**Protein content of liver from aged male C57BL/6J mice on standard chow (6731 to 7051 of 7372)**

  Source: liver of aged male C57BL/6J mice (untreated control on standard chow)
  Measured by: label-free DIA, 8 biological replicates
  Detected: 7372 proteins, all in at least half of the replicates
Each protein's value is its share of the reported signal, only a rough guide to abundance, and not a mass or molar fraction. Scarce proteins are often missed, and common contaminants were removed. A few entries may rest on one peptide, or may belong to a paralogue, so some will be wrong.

  Cadm3 Cell adhesion molecule 3: 1.2 ppm, found in 7 of 8
  Dcaf13 DDB1- and CUL4-associated factor 13: 1.2 ppm, found in 5 of 8
  Slc35b4 Nucleotide sugar transporter SLC35B4: 1.2 ppm, found in 4 of 8
  Abca9 ATP-binding cassette sub-family A member 9: 1.2 ppm
  Phf11 PHD finger protein 11: 1.2 ppm, found in 7 of 8
  Angel2 Protein angel homolog 2: 1.2 ppm
  Il3ra Interleukin-3 receptor subunit alpha: 1.2 ppm
  Sgcd Delta-sarcoglycan: 1.2 ppm, found in 6 of 8
  Crtc1 CREB-regulated transcription coactivator 1: 1.2 ppm, found in 4 of 8
  Pi4k2b Phosphatidylinositol 4-kinase type 2-beta: 1.2 ppm
  Champ1 Chromosome alignment-maintaining phosphoprotein 1: 1.2 ppm, found in 7 of 8
  Eef1akmt2 EEF1A lysine methyltransferase 2: 1.2 ppm, found in 6 of 8
  Mphosph10 U3 small nucleolar ribonucleoprotein protein MPP10: 1.2 ppm, found in 7 of 8
  Adgrg3 Adhesion G protein-coupled receptor G3: 1.2 ppm
  Pgcka1 PDCD10 and GCKIII kinases-associated protein 1: 1.2 ppm
  Mplkip M-phase-specific PLK1-interacting protein: 1.2 ppm, found in 7 of 8
  Dph7 Diphthine methyltransferase: 1.2 ppm, found in 5 of 8
  Gramd1c Protein Aster-C: 1.2 ppm, found in 6 of 8
  Anapc1 Anaphase-promoting complex subunit 1: 1.1 ppm, found in 6 of 8
  Rasgrp2 RAS guanyl-releasing protein 2: 1.1 ppm, found in 7 of 8
  Ankrd13a Ankyrin repeat domain-containing protein 13A: 1.1 ppm, found in 7 of 8
  Nme7 Nucleoside diphosphate kinase homolog 7: 1.1 ppm, found in 6 of 8
  Arhgap6 Rho GTPase-activating protein 6: 1.1 ppm, found in 7 of 8
  Pdss2 All trans-polyprenyl-diphosphate synthase PDSS2: 1.1 ppm, found in 6 of 8
  Efemp2 EGF-containing fibulin-like extracellular matrix protein 2: 1.1 ppm, found in 6 of 8
  Smg7 Nonsense-mediated mRNA decay factor SMG7: 1.1 ppm
  Thada tRNA (32-2'-O)-methyltransferase regulator THADA: 1.1 ppm, found in 7 of 8
  Custos Protein CUSTOS: 1.1 ppm, found in 6 of 8
  Prpf18 Pre-mRNA-splicing factor 18: 1.1 ppm
  Rybp RING1 and YY1-binding protein: 1.1 ppm, found in 7 of 8
  Bank1 B-cell scaffold protein with ankyrin repeats: 1.1 ppm, found in 6 of 8
  Slc2a3 Solute carrier family 2, facilitated glucose transporter member 3: 1.1 ppm, found in 7 of 8
  Rapgef2 Rap guanine nucleotide exchange factor 2: 1.1 ppm, found in 6 of 8
  Ankrd49 Ankyrin repeat domain-containing protein 49: 1.1 ppm
  Gcfc2 Intron Large complex component GCFC2: 1.1 ppm, found in 4 of 8
  Pkd2 Polycystin-2: 1.1 ppm
  Unc45b Protein unc-45 homolog B: 1.1 ppm, found in 5 of 8
  Fyn Tyrosine-protein kinase Fyn: 1.1 ppm, found in 7 of 8
  Dynlt1 Dynein light chain Tctex-type 1: 1.1 ppm
  Gmeb2 Glucocorticoid modulatory element-binding protein 2: 1.1 ppm, found in 7 of 8
  Nek10 Serine/threonine-protein kinase Nek10: 1.1 ppm, found in 4 of 8
  Mdc1 Mediator of DNA damage checkpoint protein 1: 1.1 ppm
  Papln Papilin: 1.1 ppm, found in 7 of 8
  Nexn Nexilin: 1.1 ppm, found in 4 of 8
  Sgcb Beta-sarcoglycan: 1.1 ppm, found in 4 of 8
  Casc3 Protein CASC3: 1.1 ppm
  Gng2 Guanine nucleotide-binding protein G(I)/G(S)/G(O) subunit gamma-2: 1.1 ppm, found in 6 of 8
  Armcx3 Armadillo repeat-containing X-linked protein 3: 1.1 ppm, found in 7 of 8
  Map1b Microtubule-associated protein 1B: 1.1 ppm, found in 7 of 8
  Xylt2 Xylosyltransferase 2: 1.1 ppm, found in 7 of 8
  Cwf19l2 CWF19-like protein 2: 1.1 ppm
  Tank TRAF family member-associated NF-kappa-B activator: 1.1 ppm, found in 4 of 8
  Dok1 Docking protein 1: 1.1 ppm, found in 6 of 8
  Tram2 Translocating chain-associated membrane protein 2: 1.1 ppm, found in 4 of 8
  Mad2l1bp MAD2L1-binding protein: 1.1 ppm, found in 7 of 8
  Sncg Gamma-synuclein: 1.1 ppm, found in 4 of 8
  Kif14 Kinesin-like protein KIF14: 1.1 ppm, found in 4 of 8
  Ocrl Inositol polyphosphate 5-phosphatase OCRL: 1.1 ppm, found in 5 of 8
  Cox14 Cytochrome c oxidase assembly protein COX14: 1.1 ppm
  Xpa DNA repair protein complementing XP-A cells homolog: 1.1 ppm, found in 6 of 8
  Nos3 Nitric oxide synthase 3: 1.1 ppm, found in 7 of 8
  Rpusd4 Pseudouridylate synthase RPUSD4, mitochondrial: 1.1 ppm, found in 7 of 8
  Setdb1 Histone-lysine N-methyltransferase SETDB1: 1.1 ppm, found in 7 of 8
  Atg12 Ubiquitin-like protein ATG12: 1.1 ppm, found in 4 of 8
  Scarf1 Scavenger receptor class F member 1: 1.1 ppm
  Ugt1a7 UDP-glucuronosyltransferase 1A7: 1.1 ppm, found in 5 of 8
  Hpf1 Histone PARylation factor 1: 1.1 ppm
  Gemin6 Gem-associated protein 6: 1.1 ppm
  Dolk Dolichol kinase: 1.1 ppm, found in 6 of 8
  Cd34 Hematopoietic progenitor cell antigen CD34: 1.1 ppm, found in 5 of 8
  Ints14 Integrator complex subunit 14: 1.1 ppm, found in 7 of 8
  Cln3 Battenin: 1.1 ppm
  Sp110 Sp110 nuclear body protein: 1.1 ppm, found in 5 of 8
  Ehmt1 Histone-lysine N-methyltransferase EHMT1: 1.1 ppm, found in 7 of 8
  Pphln1 Periphilin-1: 1.1 ppm, found in 7 of 8
  Slc4a2 Anion exchange protein 2: 1.1 ppm
  Pex39 Peroxisomal biogenesis factor 39: 1.1 ppm, found in 6 of 8
  Ift25 Intraflagellar transport protein 25 homolog: 1.1 ppm, found in 6 of 8
  Nos1 Nitric oxide synthase 1: 1.1 ppm, found in 6 of 8
  Lrrc8c Volume-regulated anion channel subunit LRRC8C: 1.1 ppm, found in 6 of 8
  Eif2ak3 Eukaryotic translation initiation factor 2-alpha kinase 3: 1.1 ppm, found in 7 of 8
  Sms Spermine synthase: 1.1 ppm, found in 4 of 8
  Tut4 Terminal uridylyltransferase 4: 1.1 ppm
  Snx29 Sorting nexin-29: 1.1 ppm, found in 5 of 8
  Sparc SPARC: 1.1 ppm, found in 6 of 8
  Prmt9 Protein arginine N-methyltransferase 9: 1 ppm, found in 7 of 8
  Ccpg1 Cell cycle progression protein 1: 1 ppm, found in 6 of 8
  Mlh1 DNA mismatch repair protein Mlh1: 1 ppm, found in 7 of 8
  Slc12a6/Slc12a4 Solute carrier family 12 member 6: 1 ppm, found in 7 of 8
  rp9 Retinitis pigmentosa 9 protein homolog: 1 ppm, found in 7 of 8
  Micall1 MICAL-like protein 1: 1 ppm, found in 7 of 8
  Fra10ac1 Protein FRA10AC1 homolog: 1 ppm, found in 6 of 8
  Retnlg Resistin-like gamma: 1 ppm, found in 7 of 8
  Coil Coilin: 1 ppm, found in 6 of 8
  Calcoco1 Calcium-binding and coiled-coil domain-containing protein 1: 1 ppm
  Trio Triple functional domain protein: 1 ppm, found in 6 of 8
  Rab11fip2/Rab11fip1 Rab11 family-interacting protein 2: 1 ppm, found in 5 of 8
  Gtf2h2 General transcription factor IIH subunit 2: 1 ppm
  Ppp4r3b Serine/threonine-protein phosphatase 4 regulatory subunit 3B: 1 ppm
  Tnip1 TNFAIP3-interacting protein 1: 1 ppm, found in 6 of 8
  Snip1 Smad nuclear-interacting protein 1: 1 ppm, found in 7 of 8
  Mef2d Myocyte-specific enhancer factor 2D: 1 ppm, found in 6 of 8
  Rpain RPA-interacting protein: 1 ppm
  Smurf2 E3 ubiquitin-protein ligase SMURF2: 1 ppm
  Ifngr1 Interferon gamma receptor 1: 1 ppm
  Rdh5 Retinol dehydrogenase 5: 1 ppm, found in 5 of 8
  Znf185 Zinc finger protein 185: 1 ppm, found in 5 of 8
  Fam13a Protein FAM13A: 1 ppm, found in 5 of 8
  Tpbgl Trophoblast glycoprotein-like: 1 ppm, found in 7 of 8
  Fes/Fer Tyrosine-protein kinase Fes/Fps: 1 ppm, found in 5 of 8
  Ube3b Ubiquitin-protein ligase E3B: 1 ppm
  Q3U6N9 UPF0488 protein C8orf33 homolog: 1 ppm
  Taf11 Transcription initiation factor TFIID subunit 11: 1 ppm, found in 7 of 8
  Med14 Mediator of RNA polymerase II transcription subunit 14: 1 ppm
  Ttc5 Tetratricopeptide repeat protein 5: 1 ppm, found in 6 of 8
  Zmym2 Zinc finger MYM-type protein 2: 1 ppm
  Chd8 Chromodomain-helicase-DNA-binding protein 8: 1 ppm
  Cd55 Complement decay-accelerating factor, GPI-anchored: 1 ppm, found in 5 of 8
  Mtfmt Methionyl-tRNA formyltransferase, mitochondrial: 1 ppm, found in 7 of 8
  Tbc1d4 TBC1 domain family member 4: 1 ppm, found in 7 of 8
  Dus1l tRNA-dihydrouridine(16/17) synthase [NAD(P)(+)]-like: 1 ppm, found in 7 of 8
  Rhbdd2 Rhomboid domain-containing protein 2: 1 ppm, found in 7 of 8
  Ubtd1 Ubiquitin domain-containing protein 1: 1 ppm, found in 4 of 8
  Prex1 Phosphatidylinositol 3,4,5-trisphosphate-dependent Rac exchanger 1 protein: 0.99 ppm, found in 7 of 8
  Zfp36l2 mRNA decay activator protein ZFP36L2: 0.99 ppm, found in 6 of 8
  Pold3 DNA polymerase delta subunit 3: 0.99 ppm, found in 6 of 8
  Cbll1 E3 ubiquitin-protein ligase Hakai: 0.99 ppm, found in 7 of 8
  Ppp1r16a Protein phosphatase 1 regulatory subunit 16A: 0.99 ppm, found in 6 of 8
  Trp53i11 Tumor protein p53-inducible protein 11: 0.99 ppm, found in 5 of 8
  Fcf1 rRNA-processing protein FCF1 homolog: 0.99 ppm, found in 7 of 8
  Abitram Protein Abitram: 0.99 ppm, found in 7 of 8
  Pdk4 [Pyruvate dehydrogenase (acetyl-transferring)] kinase isozyme 4, mitochondrial: 0.98 ppm, found in 4 of 8
  Trpc4ap Short transient receptor potential channel 4-associated protein: 0.98 ppm, found in 6 of 8
  Ep400 E1A-binding protein p400: 0.98 ppm
  Polrmt DNA-directed RNA polymerase, mitochondrial: 0.98 ppm, found in 5 of 8
  Osgin1 Oxidative stress-induced growth inhibitor 1: 0.98 ppm, found in 4 of 8
  Phf2 Lysine-specific demethylase PHF2: 0.98 ppm, found in 6 of 8
  Slc25a30 Kidney mitochondrial carrier protein 1: 0.98 ppm, found in 6 of 8
  Ap1s2 AP-1 complex subunit sigma-2: 0.98 ppm, found in 6 of 8
  Nkap NF-kappa-B-activating protein: 0.98 ppm
  Dmwd Dystrophia myotonica WD repeat-containing protein: 0.97 ppm, found in 7 of 8
  Cop1 E3 ubiquitin-protein ligase COP1: 0.97 ppm
  Mknk1 MAP kinase-interacting serine/threonine-protein kinase 1: 0.97 ppm, found in 6 of 8
  Tcaf2 TRPM8 channel-associated factor 2: 0.97 ppm, found in 7 of 8
  Elp6 Elongator complex protein 6: 0.97 ppm, found in 6 of 8
  Gdpd1 Lysophospholipase D GDPD1: 0.96 ppm, found in 5 of 8
  Lacc1 Purine nucleoside phosphorylase LACC1: 0.96 ppm, found in 6 of 8
  Klb Beta-klotho: 0.96 ppm, found in 7 of 8
  Wls Protein wntless homolog: 0.96 ppm, found in 5 of 8
  P01629 Ig kappa chain V-II region 2S1.3: 0.96 ppm, found in 4 of 8
  Ggps1 Geranylgeranyl pyrophosphate synthase: 0.95 ppm, found in 5 of 8
  Ogfod1 Prolyl 3-hydroxylase OGFOD1: 0.95 ppm, found in 7 of 8
  Fut11 GDP-fucose protein O-fucosyltransferase 4: 0.95 ppm, found in 6 of 8
  Riox1 Ribosomal oxygenase 1: 0.95 ppm
  Tent2 Poly(A) RNA polymerase GLD2: 0.95 ppm, found in 6 of 8
  Rsrp1 Arginine/serine-rich protein 1: 0.95 ppm, found in 7 of 8
  Rgl2 Ral guanine nucleotide dissociation stimulator-like 2: 0.94 ppm, found in 6 of 8
  Sbf2 Myotubularin-related protein 13: 0.94 ppm, found in 7 of 8
  Kif16b Kinesin-like protein KIF16B: 0.94 ppm
  P01806 Ig heavy chain V region 441: 0.94 ppm, found in 4 of 8
  Dnmbp Dynamin-binding protein: 0.94 ppm
  Tepsin AP-4 complex accessory subunit Tepsin: 0.94 ppm, found in 7 of 8
  Chl1 Neural cell adhesion molecule L1-like protein: 0.94 ppm, found in 5 of 8
  P01674 Ig kappa chain V-III region PC 2154: 0.94 ppm, found in 5 of 8
  Gzmb/Klkb1 Granzyme B(G,H): 0.93 ppm, found in 7 of 8
  Skil Ski-like protein: 0.93 ppm, found in 5 of 8
  Ctsg Cathepsin G: 0.93 ppm, found in 5 of 8
  Ccndbp1 Cyclin-D1-binding protein 1: 0.93 ppm
  Rbl2 Retinoblastoma-like protein 2: 0.93 ppm, found in 7 of 8
  Syt1 Synaptotagmin-1: 0.93 ppm, found in 5 of 8
  Rusc1 AP-4 complex accessory subunit RUSC1: 0.93 ppm
  Max Protein max: 0.93 ppm, found in 6 of 8
  Crybg3 Beta/gamma crystallin domain-containing protein 3: 0.92 ppm
  Phip PH-interacting protein: 0.91 ppm, found in 7 of 8
  Zc2hc1a Zinc finger C2HC domain-containing protein 1A: 0.91 ppm, found in 6 of 8
  Q80X32 UPF0461 protein C5orf24 homolog: 0.91 ppm, found in 7 of 8
  Frmd4b FERM domain-containing protein 4B: 0.91 ppm, found in 7 of 8
  Iglc2/Iglc3 Ig lambda-2 chain C region: 0.91 ppm, found in 4 of 8
  Gtf2a2 Transcription initiation factor IIA subunit 2: 0.91 ppm, found in 4 of 8
  Ppp1r3g Protein phosphatase 1 regulatory subunit 3G: 0.9 ppm, found in 4 of 8
  Entpd4 Ectonucleoside triphosphate diphosphohydrolase 4: 0.9 ppm, found in 6 of 8
  Nr2c1 Nuclear receptor subfamily 2 group C member 1: 0.9 ppm, found in 6 of 8
  Nos1ap Carboxyl-terminal PDZ ligand of neuronal nitric oxide synthase protein: 0.9 ppm
  Cyp2b19/Cyp2b10 Cytochrome P450 2B19: 0.9 ppm, found in 5 of 8
  Trim26 Tripartite motif-containing protein 26: 0.9 ppm
  Slc35a2 UDP-galactose translocator: 0.9 ppm, found in 7 of 8
  Ino80c INO80 complex subunit C: 0.9 ppm
  Ifi203/Ifi204/Pyhin1 Interferon-activable protein 203: 0.9 ppm, found in 5 of 8
  Ccnl2 Cyclin-L2: 0.89 ppm, found in 6 of 8
  Trappc10 Trafficking protein particle complex subunit 10: 0.89 ppm, found in 5 of 8
  H2-Eb1 H-2 class II histocompatibility antigen, E-B beta chain: 0.89 ppm, found in 5 of 8
  Ttc7b Tetratricopeptide repeat protein 7B: 0.89 ppm, found in 6 of 8
  Myo9a/Myo9b Unconventional myosin-IXa: 0.89 ppm, found in 7 of 8
  Lrrc14 Leucine-rich repeat-containing protein 14: 0.88 ppm, found in 6 of 8
  Gas7 Growth arrest-specific protein 7: 0.88 ppm
  Smg5 Nonsense-mediated mRNA decay factor SMG5: 0.88 ppm
  Prmt6 Protein arginine N-methyltransferase 6: 0.88 ppm, found in 7 of 8
  B4galt5 Beta-1,4-galactosyltransferase 5: 0.88 ppm, found in 5 of 8
  Golm1 Golgi membrane protein 1: 0.88 ppm
  Pdk3 [Pyruvate dehydrogenase (acetyl-transferring)] kinase isozyme 3, mitochondrial: 0.88 ppm, found in 6 of 8
  Arid5b AT-rich interactive domain-containing protein 5B: 0.88 ppm
  Tnfaip8l2 Tumor necrosis factor alpha-induced protein 8-like protein 2: 0.87 ppm, found in 4 of 8
  Hbp1 HMG box-containing protein 1: 0.87 ppm, found in 6 of 8
  Reg1 Lithostathine-1: 0.87 ppm, found in 6 of 8
  Dvl3 Segment polarity protein dishevelled homolog DVL-3: 0.87 ppm, found in 7 of 8
  Pja2 E3 ubiquitin-protein ligase Praja-2: 0.87 ppm
  Crppa D-ribitol-5-phosphate cytidylyltransferase: 0.87 ppm, found in 7 of 8
  Cma1 Chymase: 0.87 ppm, found in 4 of 8
  Gfod1/Gfod2 Glucose-fructose oxidoreductase domain-containing protein 1: 0.87 ppm, found in 6 of 8
  Dmpk/Cdc42bpa/Cdc42bpb Myotonin-protein kinase: 0.86 ppm, found in 7 of 8
  Tlk1 Serine/threonine-protein kinase tousled-like 1: 0.86 ppm, found in 6 of 8
  Gpatch1 G patch domain-containing protein 1: 0.86 ppm, found in 6 of 8
  Gas6 Growth arrest-specific protein 6: 0.85 ppm, found in 6 of 8
  Pop4 Ribonuclease P protein subunit p29: 0.85 ppm
  Trappc6a Trafficking protein particle complex subunit 6A: 0.85 ppm, found in 7 of 8
  Med4 Mediator of RNA polymerase II transcription subunit 4: 0.85 ppm, found in 5 of 8
  Eya3 Protein phosphatase EYA3: 0.85 ppm, found in 7 of 8
  Nfrkb Nuclear factor related to kappa-B-binding protein: 0.85 ppm, found in 4 of 8
  Galnt4/Galnt2 Polypeptide N-acetylgalactosaminyltransferase 4: 0.84 ppm, found in 4 of 8
  Cdc42ep2 Cdc42 effector protein 2: 0.84 ppm, found in 6 of 8
  Ctdspl2 CTD small phosphatase-like protein 2: 0.84 ppm
  B3galt6 Beta-1,3-galactosyltransferase 6: 0.84 ppm, found in 6 of 8
  Armh3 Armadillo-like helical domain-containing protein 3: 0.84 ppm, found in 4 of 8
  Fbxl4 F-box/LRR-repeat protein 4: 0.84 ppm, found in 6 of 8
  Tomm7 Mitochondrial import receptor subunit TOM7 homolog: 0.84 ppm, found in 5 of 8
  Cbx4 E3 SUMO-protein ligase CBX4: 0.84 ppm, found in 6 of 8
  Ccnt2 Cyclin-T2: 0.84 ppm
  Klhl25 Kelch-like protein 25: 0.83 ppm, found in 4 of 8
  Tti1 TELO2-interacting protein 1 homolog: 0.83 ppm, found in 5 of 8
  Tor3a Torsin-3A: 0.83 ppm, found in 5 of 8
  R3hdm4 R3H domain-containing protein 4: 0.83 ppm
  Esrra Steroid hormone receptor ERR1: 0.83 ppm, found in 6 of 8
  Prlr Prolactin receptor: 0.83 ppm, found in 5 of 8
  Uimc1 BRCA1-A complex subunit RAP80: 0.83 ppm
  Rnf141 RING finger protein 141: 0.83 ppm, found in 4 of 8
  Capn5 Calpain-5: 0.82 ppm, found in 6 of 8
  Men1 Menin: 0.82 ppm, found in 7 of 8
  Ralgps2 Ras-specific guanine nucleotide-releasing factor RalGPS2: 0.82 ppm
  Apobr Apolipoprotein B receptor: 0.82 ppm, found in 5 of 8
  Lpxn Leupaxin: 0.82 ppm, found in 6 of 8
  Rprd1a Regulation of nuclear pre-mRNA domain-containing protein 1A: 0.82 ppm, found in 6 of 8
  Slc1a4 Neutral amino acid transporter A: 0.82 ppm, found in 7 of 8
  Gas1 Growth arrest-specific protein 1: 0.82 ppm, found in 7 of 8
  Dab2ip Disabled homolog 2-interacting protein: 0.82 ppm
  Xpo6 Exportin-6: 0.82 ppm, found in 7 of 8
  Rrp36 Ribosomal RNA processing protein 36 homolog: 0.82 ppm
  Oxld1 Oxidoreductase-like domain-containing protein 1: 0.81 ppm, found in 6 of 8
  Prkab2 5'-AMP-activated protein kinase subunit beta-2: 0.81 ppm, found in 5 of 8
  Smagp Small cell adhesion glycoprotein: 0.81 ppm, found in 7 of 8
  Plaat3 Phospholipase A and acyltransferase 3: 0.81 ppm, found in 5 of 8
  Rfx1 MHC class II regulatory factor RFX1: 0.8 ppm, found in 6 of 8
  Septin3 Neuronal-specific septin-3: 0.8 ppm, found in 5 of 8
  Otulinl Inactive ubiquitin thioesterase OTULINL: 0.8 ppm, found in 5 of 8
  Gabpb2 GA-binding protein subunit beta-2: 0.8 ppm
  Tdg G/T mismatch-specific thymine DNA glycosylase: 0.8 ppm, found in 5 of 8
  Rufy2 RUN and FYVE domain-containing protein 2: 0.8 ppm
  Arid2 AT-rich interactive domain-containing protein 2: 0.8 ppm, found in 6 of 8
  Fam234b Protein FAM234B: 0.79 ppm
  Mtrr Methionine synthase reductase: 0.79 ppm, found in 7 of 8
  Prkce/Prkch Protein kinase C epsilon type: 0.79 ppm, found in 5 of 8
  Emilin3 EMILIN-3: 0.79 ppm, found in 4 of 8
  Saa1 Serum amyloid A-1 protein: 0.79 ppm, found in 4 of 8
  Sh3pxd2b/Sh3pxd2a SH3 and PX domain-containing protein 2B: 0.79 ppm, found in 6 of 8
  Leprot Leptin receptor gene-related protein: 0.78 ppm, found in 6 of 8
  Arfip2 Arfaptin-2: 0.78 ppm, found in 4 of 8
  Cmip C-Maf-inducing protein: 0.78 ppm, found in 6 of 8
  Lrrc58 Leucine-rich repeat-containing protein 58: 0.78 ppm, found in 5 of 8
  Clcn4 H(+)/Cl(-) exchange transporter 4: 0.78 ppm
  Reln Reelin: 0.78 ppm, found in 6 of 8
  Col6a6 Collagen alpha-6(VI) chain: 0.78 ppm, found in 4 of 8
  Rnf2 E3 ubiquitin-protein ligase RING2: 0.78 ppm, found in 7 of 8
  Dgkq Diacylglycerol kinase theta: 0.78 ppm, found in 7 of 8
  Snx21 Sorting nexin-21: 0.77 ppm, found in 6 of 8
  Vangl1 Vang-like protein 1: 0.77 ppm, found in 7 of 8
  B3galt1 Beta-1,3-galactosyltransferase 1: 0.77 ppm, found in 5 of 8
  Samsn1/Sash1 SAM domain-containing protein SAMSN-1: 0.77 ppm, found in 4 of 8
  Extl2 Exostosin-like 2: 0.77 ppm, found in 4 of 8
  Abl1 Tyrosine-protein kinase ABL1: 0.77 ppm, found in 7 of 8
  Ctc1 CST complex subunit CTC1: 0.77 ppm, found in 6 of 8
  Znhit2 Zinc finger HIT domain-containing protein 2: 0.76 ppm, found in 7 of 8
  Synpo2 Synaptopodin-2: 0.76 ppm, found in 4 of 8
  Sh2d4a SH2 domain-containing protein 4A: 0.76 ppm, found in 6 of 8
  Asb3 Ankyrin repeat and SOCS box protein 3: 0.76 ppm
  Irf2 Interferon regulatory factor 2: 0.76 ppm, found in 5 of 8
  Ap5s1 AP-5 complex subunit sigma-1: 0.76 ppm, found in 4 of 8
  Zfand5 AN1-type zinc finger protein 5: 0.76 ppm
  Hemk2 Methyltransferase HEMK2: 0.75 ppm, found in 7 of 8
  Fam177a1 Protein FAM177A1: 0.75 ppm, found in 6 of 8
  Lats1 Serine/threonine-protein kinase LATS1: 0.75 ppm, found in 6 of 8
  Pan3 PAN2-PAN3 deadenylation complex subunit Pan3: 0.75 ppm, found in 4 of 8
  Nr1d1 Nuclear receptor subfamily 1 group D member 1: 0.75 ppm, found in 7 of 8
  Surf2 Surfeit locus protein 2: 0.75 ppm, found in 7 of 8
  Filip1l Filamin A-interacting protein 1-like: 0.75 ppm, found in 6 of 8
  Oaf Out at first protein homolog: 0.74 ppm, found in 6 of 8
  Kdm5c Lysine-specific demethylase 5C: 0.74 ppm, found in 5 of 8
  Tmem134 Transmembrane protein 134: 0.74 ppm, found in 7 of 8
  Shkbp1 SH3KBP1-binding protein 1: 0.74 ppm
  Itih5 Inter-alpha-trypsin inhibitor heavy chain H5: 0.74 ppm, found in 6 of 8
  Tnfaip8 Tumor necrosis factor alpha-induced protein 8: 0.74 ppm, found in 6 of 8
  Fem1b Protein fem-1 homolog B: 0.73 ppm, found in 5 of 8
  Fgfr1op2 FGFR1 oncogene partner 2 homolog: 0.73 ppm, found in 5 of 8
  Sirt7 NAD-dependent protein deacetylase sirtuin-7: 0.73 ppm, found in 5 of 8
  Plscr4 Phospholipid scramblase 4: 0.73 ppm, found in 6 of 8
  Trub1 Pseudouridylate synthase TRUB1: 0.73 ppm, found in 6 of 8
  Ifi44 Interferon-induced protein 44: 0.73 ppm, found in 4 of 8
  Smc2 Structural maintenance of chromosomes protein 2: 0.73 ppm, found in 5 of 8
  Taf8 Transcription initiation factor TFIID subunit 8: 0.72 ppm, found in 6 of 8
  Anapc2 Anaphase-promoting complex subunit 2: 0.72 ppm, found in 5 of 8
  Ric1 Guanine nucleotide exchange factor subunit RIC1: 0.72 ppm, found in 7 of 8
  Aebp1 Adipocyte enhancer-binding protein 1: 0.72 ppm, found in 4 of 8
  Med17 Mediator of RNA polymerase II transcription subunit 17: 0.72 ppm, found in 5 of 8
  Dcun1d3 DCN1-like protein 3: 0.72 ppm, found in 7 of 8
  Smpd3 Sphingomyelin phosphodiesterase 3: 0.72 ppm, found in 6 of 8
  Cep41 Centrosomal protein of 41 kDa: 0.71 ppm, found in 7 of 8
  Fam124b Protein FAM124B: 0.71 ppm, found in 4 of 8
  Rhbg Ammonium transporter Rh type B: 0.71 ppm, found in 4 of 8
  P4ha2 Prolyl 4-hydroxylase subunit alpha-2: 0.71 ppm, found in 7 of 8
  Slc35e2a Solute carrier family 35 member E2A: 0.71 ppm
  Sdad1 Protein SDA1 homolog: 0.71 ppm, found in 7 of 8
  Cchcr1 Coiled-coil alpha-helical rod protein 1: 0.71 ppm, found in 4 of 8
  Them6 Protein THEM6: 0.71 ppm, found in 7 of 8